Title: INHCA, Inhibitor of carbonic anhydrase, Sus scrofa [Q29545]

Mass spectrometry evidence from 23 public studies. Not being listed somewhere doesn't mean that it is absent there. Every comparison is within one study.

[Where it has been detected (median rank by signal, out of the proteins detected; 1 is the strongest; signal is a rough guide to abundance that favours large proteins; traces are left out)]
blood plasma | rank 28 of 1000 (1 study)
cerebrospinal fluid | rank 43 of 740 (1 study)
blood serum | rank 88 of 320 (1 study)
artery | rank 280 of 2100 (1 study)
granulosa cells | rank 380 of 3100 (1 study)
lung | rank 650 of 6100 (1 study)
lung upper lobe | rank 450 of 2900 (1 study)
skeletal muscle | rank 480 of 3000 (1 study)
caudate nucleus | rank 660 of 5100 (1 study)
lung lower lobe | rank 610 of 3200 (1 study)
vocal fold | rank 480 of 1600 (1 study)
pituitary gland | rank 1100 of 6400 (1 study)
fermented sausage (Sus scrofa with Lactococcus lactis) | rank 680 of 1900 (1 study)
small intestine submucosa | rank 570 of 1300 (1 study)
liver | rank 830 of 1900 (1 study)
skeletal muscle (thigh) | rank 940 of 1700 (1 study)
heart left ventricle | rank 1100 of 2400 (2 studies, 850 to 1400)
heart | rank 1100 of 2400 (1 study)
skeletal muscle (upper arm) | rank 980 of 1600 (1 study)
pancreas | rank 2300 of 6500 (2 studies, 1900 to 2700)
cerebral cortex | rank 2300 of 4600 (1 study)
anterior pituitary cells | rank 3600 of 6400 (1 study)
pancreatic ductal organoids | rank 4800 of 8300 (1 study)

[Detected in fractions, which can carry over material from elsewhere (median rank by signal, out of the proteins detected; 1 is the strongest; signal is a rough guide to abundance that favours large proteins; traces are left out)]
blood plasma, depleted of abundant proteins | rank 76 of 1100 (1 study)
blood serum, depleted of abundant proteins | rank 53 of 390 (1 study)
seminal plasma, extracellular vesicles | rank 320 of 1200 (1 study)

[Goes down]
decellularized extracellular matrix from pig vocal fold vs native vocal fold tissue of pig; decellularized vs native tissue: quantified only in Native vocal fold (n=6)